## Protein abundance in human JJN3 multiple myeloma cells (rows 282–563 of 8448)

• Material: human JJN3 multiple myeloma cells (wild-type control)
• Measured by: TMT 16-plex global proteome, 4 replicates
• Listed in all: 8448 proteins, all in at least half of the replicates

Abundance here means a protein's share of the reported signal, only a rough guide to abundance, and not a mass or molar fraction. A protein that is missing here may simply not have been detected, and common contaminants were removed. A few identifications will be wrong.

VDAC1: 0.051%; PSMD2: 0.051%; BOD1L1: 0.051%; NUP50: 0.051%; PRDX6: 0.051%; ESYT1: 0.051%; TIMM44: 0.051%; PSPC1: 0.051%; PSMC1: 0.051%; NSUN2: 0.051%; MCM7: 0.051%; DCTN1: 0.051%; EPS15: 0.051%; ARHGEF1: 0.05%; DNMT1: 0.05%; PSMC6: 0.05%; LRRFIP1: 0.05%; POLR2A: 0.05%; COL6A1: 0.05%; RPLP0/RPLP0P6: 0.05%; RHOA: 0.05%; RPS4X: 0.05%; AK2: 0.05%; ELMO1: 0.05%; MARS1: 0.049%; AKAP9: 0.049%; FANCI: 0.049%.
PSMA5: 0.049%; EEF1G: 0.049%; CDV3: 0.049%; SAFB: 0.049%; BIRC6: 0.049%; NUP214: 0.049%; PDS5A: 0.049%; EVL: 0.049%; PSMD1: 0.049%; PHGDH: 0.048%; CPNE3: 0.048%; TAF15: 0.048%; ATP13A1: 0.048%; DHX38: 0.048%; MCM4: 0.048%; FLNB: 0.048%; PSMC3: 0.048%; GFM1: 0.048%; TAGLN2: 0.048%; ATP2A2: 0.048%; APOL2: 0.048%; POLR1A: 0.048%; FBL: 0.048%; TMX3: 0.048%; HGF: 0.047%; PTGES3: 0.047%; PCNA: 0.047%.
PRRC2A: 0.047%; SEC23B: 0.047%; CLIC1: 0.047%; NOLC1: 0.047%; ATP5F1B: 0.047%; TNPO1: 0.047%; ATP6V1C1: 0.047%; QARS1: 0.047%; RBMX: 0.047%; CCT6A: 0.047%; CAST: 0.047%; MYO5A: 0.047%; ZNF512B: 0.046%; XPO5: 0.046%; HNRNPA1/HNRNPA1L3: 0.046%; ALDH18A1: 0.046%; H1-5: 0.046%; STAU1: 0.046%; HNRNPA3: 0.046%; TFIP11: 0.046%; CCAR2: 0.046%; PRPSAP2: 0.046%; LSP1: 0.046%; ADNP: 0.046%; DNAJC13: 0.046%; MYCBP2: 0.046%; EIF4A2: 0.046%.
SSB: 0.046%; PABPC1: 0.046%; BCR: 0.046%; TRRAP: 0.046%; EDC3: 0.046%; FUBP1: 0.045%; NPEPPS: 0.045%; CD2AP: 0.045%; RPL3: 0.045%; TNS3: 0.045%; DHX15: 0.045%; H1-4: 0.045%; TERF2: 0.045%; BLMH: 0.045%; FARSB: 0.045%; SCP2: 0.045%; RBBP6: 0.045%; TPM3: 0.045%; EIF5: 0.045%; GALNT2: 0.045%; RUVBL1: 0.045%; PNN: 0.045%; SYNE2: 0.045%; ATAD3A: 0.045%; ARHGAP30: 0.045%; IARS2: 0.045%; YLPM1: 0.044%.
DDX46: 0.044%; GANAB: 0.044%; POLR3A: 0.044%; ATM: 0.044%; DDX5: 0.044%; KRT18: 0.044%; PSMC5: 0.044%; FKBP5: 0.044%; RPL7: 0.044%; CENPF: 0.044%; CD74: 0.044%; MSH6: 0.044%; RANGAP1: 0.044%; COPB2: 0.043%; DDX39A: 0.043%; PCM1: 0.043%; YWHAH: 0.043%; FAM120A: 0.043%; ZW10: 0.043%; TPX2: 0.043%; DNAJC7: 0.043%; SMARCA5: 0.043%; DDB1: 0.043%; HNRNPUL1: 0.043%; RPL10A: 0.043%; PSME1: 0.043%; EIF3B: 0.043%.
UQCRC1: 0.042%; GOLGA3: 0.042%; OGDH: 0.042%; PAK2: 0.042%; PLPBP: 0.042%; THRAP3: 0.042%; NIPBL: 0.042%; NAA15: 0.042%; MYO9B: 0.042%; CAND1: 0.042%; PBRM1: 0.042%; P4HA1: 0.042%; TALDO1: 0.042%; AGL: 0.042%; MTREX: 0.042%; MYO6: 0.042%; ERP44: 0.042%; PRMT1: 0.042%; HNRNPR: 0.042%; GLUD1/GLUD2: 0.042%; VWA8: 0.041%; CCAR1: 0.041%; PA2G4: 0.041%; PPP2R1A: 0.041%; TKT: 0.041%; ACAT2: 0.041%; SCRIB: 0.041%.
NSF: 0.041%; RRP12: 0.041%; HSPA4L: 0.041%; IRF4: 0.041%; ATAD2: 0.041%; NFKB2: 0.041%; PARN: 0.041%; PTBP1: 0.041%; AHCTF1: 0.041%; SUPT6H: 0.041%; DIDO1: 0.041%; NAP1L1: 0.041%; CLUH: 0.041%; GBF1: 0.041%; ACAA1: 0.041%; SUCLG2: 0.041%; NCAPD2: 0.041%; TOMM70: 0.041%; PDS5B: 0.04%; LPXN: 0.04%; ATXN2L: 0.04%; ABCD3: 0.04%; GLG1: 0.04%; NUP205: 0.04%; ECPAS: 0.04%; MYOF: 0.04%; ACAT1: 0.04%.
G3BP1: 0.04%; DNM2: 0.04%; ERBIN: 0.04%; EIF2S2: 0.04%; PABPC4: 0.04%; UNC45A: 0.04%; MTOR: 0.04%; CAPZB: 0.04%; ABCE1: 0.04%; NAPRT: 0.04%; AKR1A1: 0.04%; EIF3G: 0.04%; NUP210: 0.04%; VDAC2: 0.04%; TRIM72: 0.04%; LYPLA1: 0.04%; NDRG1: 0.04%; MTA2: 0.039%; CSE1L: 0.039%; SAE1: 0.039%; DEK: 0.039%; RABEP1: 0.039%; EEA1: 0.039%; HDHD5: 0.039%; RIF1: 0.039%; PSAP: 0.039%; MGA: 0.039%.
OXCT1: 0.039%; NNT: 0.039%; STK4: 0.039%; GOLGA4: 0.039%; TNFAIP3: 0.039%; ERO1A: 0.039%; MYL6: 0.039%; UBA3: 0.039%; RPL9: 0.039%; SYMPK: 0.039%; NANS: 0.039%; NUP98: 0.039%; AP3D1: 0.039%; CORO1A: 0.039%; CALM3/CALM2/CALM1: 0.038%; AP1B1: 0.038%; SPEN: 0.038%; BPTF: 0.038%; PRPF40A: 0.038%; DARS2: 0.038%; TUBB8: 0.038%; SUPT5H: 0.038%; SUB1: 0.038%; NCOR1: 0.038%; MCAM: 0.038%; BAZ1B: 0.038%; ECH1: 0.038%.
POP1: 0.038%; FKBP1A: 0.038%; LRRC59: 0.038%; XPO1: 0.038%; AIP: 0.038%; PSMC2: 0.038%; NOMO2: 0.037%; CBX3: 0.037%; PKP2: 0.037%; MROH1: 0.037%; RPL10/RPL10L: 0.037%; SRPRA: 0.037%; ALYREF: 0.037%; KIF11: 0.037%; BTF3: 0.037%; NOP58: 0.037%; DDX6: 0.037%; SKP1: 0.037%; GDI2: 0.037%; TP53BP1: 0.037%; AHSA1: 0.037%; GCC2: 0.037%; HEXB: 0.037%; ADSL: 0.037%; MVP: 0.037%; PHF3: 0.037%; INCENP: 0.037%.
SNAP23: 0.037%; PAF1: 0.037%; CORO7: 0.037%; RAN: 0.037%; RCSD1: 0.037%; UPF1: 0.037%; CLASP2: 0.037%; CEBPZ: 0.037%; RARS1: 0.037%; DECR1: 0.037%; TRAF3IP3: 0.037%; NUP93: 0.037%.